espB, ESX-1 secretion-associated protein EspB, Mycobacterium tuberculosis

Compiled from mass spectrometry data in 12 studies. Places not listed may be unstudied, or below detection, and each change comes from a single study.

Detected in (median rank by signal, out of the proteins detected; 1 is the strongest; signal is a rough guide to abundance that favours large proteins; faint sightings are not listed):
- cultured cells: rank 400 of 2000 (11 studies, middle half 310 to 570)

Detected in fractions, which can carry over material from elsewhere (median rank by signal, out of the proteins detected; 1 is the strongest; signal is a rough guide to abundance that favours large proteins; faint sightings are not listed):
- cultured cells, culture medium: rank 38 of 730 (1 study)

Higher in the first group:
- acid stress pH 4.5 vs pH 6.5, in cell lysate of Mycobacterium tuberculosis clinical isolate S169 cultures: 1.5-fold (n=3)